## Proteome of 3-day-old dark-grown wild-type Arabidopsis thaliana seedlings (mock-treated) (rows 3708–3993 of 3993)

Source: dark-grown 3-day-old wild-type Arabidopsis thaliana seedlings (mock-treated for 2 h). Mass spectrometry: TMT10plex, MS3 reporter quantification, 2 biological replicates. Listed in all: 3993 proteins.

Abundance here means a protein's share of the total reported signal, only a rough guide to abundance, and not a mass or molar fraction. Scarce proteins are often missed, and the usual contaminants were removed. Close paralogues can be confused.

rank	id	description	amount (ppm)	detected in
3708	At1g50920	Nucleolar GTP-binding protein 1	18	2/2
3709	At1g33810	unknown protein	18	2/2
3710	HMGB2	High mobility group B protein 2	18	2/2
3711	PAH1	Phosphatidate phosphatase PAH1	18	2/2
3712	At3g48380	Probable Ufm1-specific protease	18	2/2
3713	At3g08680	Probable inactive receptor kinase At3g08680	17	2/2
3714	MES6	Putative methylesterase 6	17	2/2
3715	BETAC-AD	Beta-adaptin-like protein C	17	2/2
3716	TUBB7	Tubulin beta-7 chain	17	2/2
3717	AT3G01810	FUNCTIONS IN: molecular_function unknown	17	2/2
3718	CYCT1-5	Cyclin-T1-5	17	2/2
3719	AT1G48110	evolutionarily conserved C-terminal region 7	17	2/2
3720	At2g30530	unknown protein	17	2/2
3721	AT2G03140	alpha/beta-Hydrolases superfamily protein	17	2/2
3722	AT2G40070	FUNCTIONS IN: molecular_function unknown	17	2/2
3723	ELP2	Elongator complex protein 2	17	2/2
3724	VIP6	Protein CTR9 homolog	17	2/2
3725	AL6	PHD finger protein ALFIN-LIKE 6	17	2/2
3726	AT2G14835	RING/U-box superfamily protein	17	2/2
3727	SEC23E	Protein transport protein SEC23 E	17	2/2
3728	KTI12	Protein KTI12 homolog	17	2/2
3729	SAP1	Zinc finger A20 and AN1 domain-containing stress-associated protein 1	17	2/2
3730	RBG5	Glycine-rich RNA-binding protein 5, mitochondrial	17	2/2
3731	WPP2	WPP domain-containing protein 2	17	2/2
3732	PER39	Peroxidase 39	17	2/2
3733	AT5G26280	TRAF-like family protein	17	2/2
3734	At5g08180	H/ACA ribonucleoprotein complex subunit 2-like protein	17	2/2
3735	AT3G63260	Protein kinase superfamily protein	17	2/2
3736	At2g02050	NADH dehydrogenase [ubiquinone] 1 beta subcomplex subunit 7	17	2/2
3737	At4g33400	Vacuolar import/degradation, Vid27-related protein	17	2/2
3738	AT5G62350.1	Plant invertase/pectin methylesterase inhibitor superfamily protein	17	2/2
3739	At5g10460	Haloacid dehalogenase-like hydrolase (HAD) superfamily protein	17	2/2
3740	ALA2	Phospholipid-transporting ATPase 2	17	2/2
3741	At5g65950	FUNCTIONS IN: molecular_function unknown	16	2/2
3742	AT5G47020.1	unknown protein	16	2/2
3743	PER17	Peroxidase 17	16	2/2
3744	At3g19950	E3 ubiquitin-protein ligase RING1-like	16	2/2
3745	NEK5	Serine/threonine-protein kinase Nek5	16	2/2
3746	ABCG15	ABC transporter G family member 15	16	2/2
3747	MTA	N(6)-adenosine-methyltransferase MT-A70-like	16	2/2
3748	CYS1	Cysteine proteinase inhibitor 1	16	2/2
3749	At5g64680	Mediator-associated protein 2	16	2/2
3750	At3g16190	Probable inactive nicotinamidase At3g16190	16	2/2
3751	AT5G06220	LETM1-like protein	16	2/2
3752	ALY4	THO complex subunit 4D	16	2/2
3753	MSSP2	Monosaccharide-sensing protein 2	16	2/2
3754	At1g53345	unknown protein	16	2/2
3755	RECQL5	ATP-dependent DNA helicase Q-like 5	16	2/2
3756	At5g20200	nucleoporin-related	16	2/2
3757	OPT4	Oligopeptide transporter 4	16	2/2
3758	At2g45070	Protein transport protein Sec61 subunit beta	16	2/2
3759	COX6A	Cytochrome c oxidase subunit 6a, mitochondrial	16	2/2
3760	AT1G61100	disease resistance protein (TIR class), putative	16	2/2
3761	KIN14J	Kinesin-like protein KIN-14J	16	2/2
3762	RABG3A	Ras-related protein RABG3a	16	2/2
3763	At2g02160	Zinc finger CCCH domain-containing protein 17	16	2/2
3764	RAF20	RAF-like serine/threonine-protein kinase 20	16	2/2
3765	CPK28	Calcium-dependent protein kinase 28	16	2/2
3766	IQD28	Protein IQ-DOMAIN 28	16	2/2
3767	BIM2	Transcription factor BIM2	16	2/2
3768	QPT	Nicotinate-nucleotide pyrophosphorylase [carboxylating], chloroplastic	16	2/2
3769	PDF1.1	Defensin-like protein 13	16	2/2
3770	CKL8	Casein kinase 1-like protein 8	16	2/2
3771	At1g08370	mRNA-decapping enzyme-like protein	15	2/2
3772	PXN	Peroxisomal nicotinamide adenine dinucleotide carrier	15	2/2
3773	At1g14960	Polyketide cyclase/dehydrase and lipid transport superfamily protein	15	2/2
3774	At5g64500/At2g22730	Probable sphingolipid transporter spinster homolog 2	15	2/2
3775	QQT2	GPN-loop GTPase QQT2	15	2/2
3776	HISN3	1-(5-phosphoribosyl)-5-[(5-phosphoribosylamino)methylideneamino] imidazole-4-carboxamide isomerase HISN3, chloroplastic	15	2/2
3777	AT4G00930.1	COP1-interacting protein 4.1	15	2/2
3778	PAH2	Phosphatidate phosphatase PAH2	15	2/2
3779	SEC23B	Protein transport protein SEC23 B	15	2/2
3780	APG3	Peptide chain release factor APG3, chloroplastic	15	2/2
3781	At2g35820	ureidoglycolate hydrolases	15	2/2
3782	At2g44510	Protein BCCIP homolog	15	2/2
3783	VPS41	Vacuolar protein sorting-associated protein 41 homolog	15	2/2
3784	MSL6	Mechanosensitive ion channel protein 6	15	2/2
3785	PEX5	Peroxisome biogenesis protein 5	15	2/2
3786	DIR6	Dirigent protein 6	15	2/2
3787	VPS39	Vacuolar sorting protein 39	15	2/2
3788	At1g33170/At4g10440	Probable methyltransferase PMT18	15	2/2
3789	At2g18110	Elongation factor 1-delta 2	15	2/2
3790	AT3G01130	unknown protein	15	2/2
3791	QKY	Protein QUIRKY	15	2/2
3792	RIN4	RPM1-interacting protein 4	15	2/2
3793	RPL29	Large ribosomal subunit protein uL29c	14	2/2
3794	AATP2/AATP1	ADP,ATP carrier protein 2, chloroplastic	14	2/2
3795	CBSX6	CBS domain-containing protein CBSX6	14	2/2
3796	ATG7	Ubiquitin-like modifier-activating enzyme atg7	14	2/2
3797	At1g24050	RNA-processing, Lsm domain	14	2/2
3798	At5g64430	Octicosapeptide/Phox/Bem1p family protein	14	2/2
3799	At5g24460	unknown protein	14	2/2
3800	At1g22280	Probable protein phosphatase 2C 9	14	2/2
3801	DCP5-L	Decapping 5-like protein	14	2/2
3802	At4g24160	1-acylglycerol-3-phosphate O-acyltransferase	14	2/2
3803	VIP4	Protein LEO1 homolog	14	2/2
3804	atpE	ATP synthase epsilon chain, chloroplastic	14	2/2
3805	SPK1	Guanine nucleotide exchange factor SPIKE 1	14	2/2
3806	PGDH3	D-3-phosphoglycerate dehydrogenase 3, chloroplastic	14	2/2
3807	AHL	3',5'-bisphosphate nucleotidase AHL	14	2/2
3808	TIP2-1	Aquaporin TIP2-1	14	2/2
3809	At3g02420	unknown protein	14	2/2
3810	At1g05150	Uncharacterized TPR repeat-containing protein At1g05150	14	2/2
3811	At4g30600	signal recognition particle receptor alpha subunit family protein	13	2/2
3812	AT5G55125	Ribosomal protein L31	13	2/2
3813	AT5G23200.1	unknown protein	13	2/2
3814	RABA1A	Ras-related protein RABA1a	13	2/2
3815	AT5G16660.2	unknown protein	13	2/2
3816	At3g51890	Clathrin light chain 3	13	2/2
3817	CP2	2-oxoglutarate and iron-dependent oxygenase domain-containing protein CP2	13	2/2
3818	UBP26	Ubiquitin carboxyl-terminal hydrolase 26	13	2/2
3819	OSCA1.8	Hyperosmolality-gated Ca2+ permeable channel 1.8	13	2/2
3820	CRWN3	Protein CROWDED NUCLEI 3	13	2/2
3821	At5g27990	Pre-rRNA-processing protein TSR2, conserved region	13	2/2
3822	PAGR	Protein PECTIC ARABINOGALACTAN SYNTHESIS-RELATED	13	2/2
3823	LSM3B	Sm-like protein LSM3B	13	2/2
3824	AUG5	AUGMIN subunit 5	13	2/2
3825	AT4G08230	glycine-rich protein	13	2/2
3826	VIL2	VIN3-like protein 2	13	2/2
3827	At4g36750	Probable NAD(P)H dehydrogenase (quinone) FQR1-like 2	13	2/2
3828	ARL8B	ADP-ribosylation factor-like protein 8b	13	2/2
3829	NPGR2	Protein NPGR2	13	2/2
3830	SQS1	Squalene synthase 1	13	2/2
3831	GBF1	G-box-binding factor 1	13	2/2
3832	RSZ21	Serine/arginine-rich splicing factor RSZ21	13	2/2
3833	NUDT11	Nudix hydrolase 11	13	2/2
3834	At5g45670	GDSL esterase/lipase At5g45670	13	2/2
3835	KCS12	3-ketoacyl-CoA synthase 12	13	2/2
3836	ATJ13	Chaperone protein dnaJ 13	13	2/2
3837	GHR1	LRR receptor-like serine/threonine-protein kinase GHR1	13	2/2
3838	CLPB3	Chaperone protein ClpB3, chloroplastic	13	2/2
3839	UBP8	Ubiquitin carboxyl-terminal hydrolase 8	13	2/2
3840	At1g09800	Pseudouridine synthase family protein	13	2/2
3841	RABG3D	Ras-related protein RABG3d	13	2/2
3842	GOS12	Golgi SNAP receptor complex member 1-2	12	2/2
3843	PIP1-3/PIP1.4	Aquaporin PIP1-3	12	2/2
3844	OFUT23	O-fucosyltransferase 23	12	2/2
3845	RH26	DEAD-box ATP-dependent RNA helicase 26	12	2/2
3846	KIN5D	Kinesin-like protein KIN-5D	12	2/2
3847	TIP41L	TIP41-like protein	12	2/2
3848	ABCC4	ABC transporter C family member 4	12	2/2
3849	AT4G38810.1	Calcium-binding EF-hand family protein	12	2/2
3850	AT1G11360	Adenine nucleotide alpha hydrolases-like superfamily protein	12	2/2
3851	CYP21-3	Peptidyl-prolyl cis-trans isomerase CYP21-3, mitochondrial	12	2/2
3852	D2HGDH	D-2-hydroxyglutarate dehydrogenase, mitochondrial	12	2/2
3853	MCM5	DNA replication licensing factor MCM5	12	2/2
3854	PATL5	Patellin-5	12	2/2
3855	CALS12	Callose synthase 12	12	2/2
3856	At3g55020	Ypt/Rab-GAP domain of gyp1p superfamily protein	12	2/2
3857	At1g16870	mitochondrial 28S ribosomal protein S29-related	12	2/2
3858	AHA3	ATPase 3, plasma membrane-type	12	2/2
3859	AUL1	Auxilin-like protein 1	12	2/2
3860	ABCC5/ABCC3	ABC transporter C family member 5	12	2/2
3861	TMN6	Transmembrane 9 superfamily member 6	12	2/2
3862	ADF1	Actin-depolymerizing factor 1	11	2/2
3863	At4g26620	Sucrase/ferredoxin-like family protein	11	2/2
3864	P85	Senescence/dehydration-associated protein At4g35985, chloroplastic	11	2/2
3865	AN	C-terminal binding protein AN	11	2/2
3866	PVA41	Vesicle-associated protein 4-1	11	2/2
3867	TOPP6	Serine/threonine-protein phosphatase PP1 isozyme 6	11	2/2
3868	TPS7	Probable alpha,alpha-trehalose-phosphate synthase [UDP-forming] 7	11	2/2
3869	AT5G09390	CD2-binding protein-related	11	2/2
3870	DGK3	Diacylglycerol kinase 3	11	2/2
3871	TIC32	Short-chain dehydrogenase TIC 32, chloroplastic	11	2/2
3872	JJJ1	DNAJ protein JJJ1 homolog	11	2/2
3873	At5g06830	CDK5RAP3 protein homolog	11	2/2
3874	AT5G48370	Thioesterase/thiol ester dehydrase-isomerase superfamily protein	11	2/2
3875	At5g03430	phosphoadenosine phosphosulfate (PAPS) reductase family protein	11	2/2
3876	AT3G25840	Protein kinase superfamily protein	11	2/2
3877	At1g77840	Probable eukaryotic translation initiation factor 5-2	11	2/2
3878	FTSH10	ATP-dependent zinc metalloprotease FTSH 10, mitochondrial	11	2/2
3879	CBSCBSPB3	CBS domain-containing protein CBSCBSPB3	11	2/2
3880	OFUT1	O-fucosyltransferase 1	10	2/2
3881	NET4B	Protein NETWORKED 4B	10	2/2
3882	GAT1	Thioredoxin M3, chloroplastic	10	2/2
3883	CCC1	Cation-chloride cotransporter 1	10	2/2
3884	TTL3	Inactive TPR repeat-containing thioredoxin TTL3	10	2/2
3885	FPP6	Filament-like plant protein 6	9.9	2/2
3886	AT1G24300	GYF domain-containing protein	9.8	2/2
3887	At5g28040	Probable transcription factor At5g28040	9.8	2/2
3888	At1g07970	Cytochrome B561, amino-terminal protein	9.8	2/2
3889	At5g10060	ENTH/VHS family protein	9.6	2/2
3890	At1g29025	Calcium-binding EF-hand family protein	9.5	2/2
3891	BGLU42	Beta-glucosidase 42	9.5	2/2
3892	AT4G09150	T-complex protein 11	9.4	2/2
3893	At5g12940	Leucine-rich repeat (LRR) family protein	9.4	2/2
3894	AT5G43310.4	COP1-interacting protein-related	9.3	2/2
3895	JMJ14	Lysine-specific demethylase JMJ14	9.2	2/2
3896	PPC6-1	Probable protein phosphatase 2C 33	9.1	2/2
3897	AT4G15160	Bifunctional inhibitor/lipid-transfer protein/seed storage 2S albumin superfamily protein	9.1	2/2
3898	At3g06610	DNA-binding enhancer protein-related	9	2/2
3899	At4g23540	ARM repeat superfamily protein	8.9	2/2
3900	At3g51250	Senescence/dehydration-associated protein At3g51250	8.9	2/2
3901	At5g25270	Ubiquitin-like superfamily protein	8.9	2/2
3902	PUP18	Probable purine permease 18	8.8	2/2
3903	LSM8	Sm-like protein LSM8	8.7	2/2
3904	TGA6/TGA5/TGA2	Transcription factor TGA6	8.6	2/2
3905	FAB1C	Putative 1-phosphatidylinositol-3-phosphate 5-kinase FAB1C	8.6	2/2
3906	PLIM2B	LIM domain-containing protein PLIM2b	8.6	2/2
3907	ZDP	Polynucleotide 3'-phosphatase ZDP	8.5	2/2
3908	At5g16210	HEAT repeat-containing protein	8.5	2/2
3909	NAD7	NADH dehydrogenase [ubiquinone] iron-sulfur protein 2	8.5	2/2
3910	IOS1	LRR receptor-like serine/threonine-protein kinase IOS1	8.4	2/2
3911	At3g49470	Nascent polypeptide-associated complex subunit alpha-like protein 2	8.4	2/2
3912	At3g48460	GDSL esterase/lipase At3g48460	8.2	2/2
3913	VPS9A	Vacuolar protein sorting-associated protein 9A	8.2	2/2
3914	COV1	Protein CONTINUOUS VASCULAR RING 1	8.1	2/2
3915	DCAF1	DDB1- and CUL4-associated factor homolog 1	8	2/2
3916	TIM10	Mitochondrial import inner membrane translocase subunit TIM10	8	2/2
3917	FLU	Protein FLUORESCENT IN BLUE LIGHT, chloroplastic	8	2/2
3918	VIP2	Protein PAF1 homolog	7.9	2/2
3919	AT5G01400.1	HEAT repeat-containing protein	7.9	2/2
3920	At3g27700	Zinc finger CCCH domain-containing protein 41	7.9	2/2
3921	At3g03570	Protein of unknown function (DUF3550/UPF0682)	7.7	2/2
3922	PER16	Peroxidase 16	7.7	2/2
3923	AT5G35690.1		7.7	2/2
3924	PRA1B6	PRA1 family protein B6	7.6	2/2
3925	CUV	Pre-mRNA-splicing factor ATP-dependent RNA helicase DEAH7	7.5	2/2
3926	At5g20190	Tetratricopeptide repeat (TPR)-like superfamily protein	7.4	2/2
3927	AT1G72410	COP1-interacting protein-related	7.4	2/2
3928	At5g15880	unknown protein	7.4	2/2
3929	MKP1	Protein-tyrosine-phosphatase MKP1	7.3	2/2
3930	AT1G15280	CASC3/Barentsz eIF4AIII binding	7.3	2/2
3931	At4g10110	RNA-binding (RRM/RBD/RNP motifs) family protein	7.3	2/2
3932	AT3G58640	Mitogen activated protein kinase kinase kinase-related	7.1	2/2
3933	At1g59710	Protein of unknown function (DUF569)	7.1	2/2
3934	At4g10730	Protein kinase superfamily protein	7.1	2/2
3935	At5g24840	tRNA (guanine-N(7)-)-methyltransferase	6.8	2/2
3936	At5g14240	Thioredoxin superfamily protein	6.8	2/2
3937	At1g19430	Probable methyltransferase PMT28	6.8	2/2
3938	At1g06070	Basic-leucine zipper (bZIP) transcription factor family protein	6.8	2/2
3939	CYC1-1	Cytochrome c1 1, heme protein, mitochondrial	6.7	2/2
3940	At2g41900	Zinc finger CCCH domain-containing protein 30	6.7	2/2
3941	AT3G24180	Beta-glucosidase, GBA2 type family protein	6.6	2/2
3942	AT4G29440	Regulator of Vps4 activity in the MVB pathway protein	6.6	2/2
3943	GUX3	Putative UDP-glucuronate:xylan alpha-glucuronosyltransferase 3	6.5	2/2
3944	At4g24100	Protein kinase superfamily protein	6.3	2/2
3945	PI4KA1	Phosphatidylinositol 4-kinase alpha 1	6.3	2/2
3946	AT4G36980.2	FUNCTIONS IN: molecular_function unknown	6.3	2/2
3947	AT3G03790	ankyrin repeat family protein / regulator of chromosome condensation (RCC1) family protein	6.1	2/2
3948	RH42	DEAD-box ATP-dependent RNA helicase 42	6.1	2/2
3949	At1g13190	RNA-binding (RRM/RBD/RNP motifs) family protein	6	2/2
3950	At2g10950	BSD domain-containing protein	6	2/2
3951	At1g20670	DNA-binding bromodomain-containing protein	5.9	2/2
3952	DIR13	Dirigent protein 13	5.9	2/2
3953	MLO2	MLO-like protein 2	5.8	2/2
3954	MRF2	MA3 DOMAIN-CONTAINING TRANSLATION REGULATORY FACTOR 2	5.7	2/2
3955	AT4G35240	Protein of unknown function (DUF630 and DUF632)	5.6	2/2
3956	TL17	Thylakoid lumenal 17.4 kDa protein, chloroplastic	5.5	2/2
3957	At3g47070	LOCATED IN: thylakoid, chloroplast thylakoid membrane, chloroplast, chloroplast envelope	5.5	2/2
3958	AT3G09000.1	proline-rich family protein	5.5	2/2
3959	AT4G23050	PAS domain-containing protein tyrosine kinase family protein	5.5	2/2
3960	ORP1D	Oxysterol-binding protein-related protein 1D	5.4	2/2
3961	CID7	Polyadenylate-binding protein-interacting protein 7	5.3	2/2
3962	BOLA4	Protein BOLA4, chloroplastic/mitochondrial	5.3	2/2
3963	At4g01897	unknown protein	5.1	2/2
3964	TPS5	Alpha,alpha-trehalose-phosphate synthase [UDP-forming] 5	5	2/2
3965	At2g27060	Leucine-rich repeat protein kinase family protein	5	2/2
3966	BSK1	Serine/threonine-protein kinase BSK1	4.8	2/2
3967	SP1L3	Protein SPIRAL1-like 3	4.8	2/2
3968	At2g40980	Protein kinase superfamily protein	4.7	2/2
3969	PERK13	Proline-rich receptor-like protein kinase PERK13	4.5	2/2
3970	CML27	Probable calcium-binding protein CML27	4.5	2/2
3971	At1g07985	Expressed protein	4.5	2/2
3972	AT5G57000	unknown protein	4.3	2/2
3973	MIEL1	E3 ubiquitin-protein ligase MIEL1	4.2	2/2
3974	ABCB25/ABCB24	ABC transporter B family member 25, mitochondrial	3.9	2/2
3975	RTNLB10	Reticulon-like protein B10	3.7	2/2
3976	At5g49100	unknown protein	3.5	2/2
3977	AT5G65180	ENTH/VHS family protein	3.3	2/2
3978	GC2	Golgin candidate 2	3.2	2/2
3979	DGK5	Diacylglycerol kinase 5	3	2/2
3980	AT3G06670.1	binding	2.7	2/2
3981	AT5G20160	Ribosomal protein L7Ae/L30e/S12e/Gadd45 family protein	2	2/2
3982	BHLH13	Transcription factor bHLH13	1.9	2/2
3983	PRP40A	Pre-mRNA-processing protein 40A	1.9	2/2
3984	AL4	PHD finger protein ALFIN-LIKE 4	1.8	2/2
3985	At5g12120	Ubiquitin-associated/translation elongation factor EF1B protein	1.6	2/2
3986	XCT	Protein XAP5 CIRCADIAN TIMEKEEPER	1.5	2/2
3987	AHP2	Histidine-containing phosphotransfer protein 2	1.5	2/2
3988	PPA3	Soluble inorganic pyrophosphatase 3	1.4	2/2
3989	At2g32040	Folate-biopterin transporter 1, chloroplastic	1.2	2/2
3990	PYL1	Abscisic acid receptor PYL1	0.68	2/2
3991	EML1	Protein EMSY-LIKE 1	0.48	2/2
3992	AT4G26860	Predicted pyridoxal phosphate-dependent enzyme, YBL036C type	0.2	1/2
3993	OTU6	OVARIAN TUMOR DOMAIN-containing deubiquitinating enzyme 6	0.1	1/2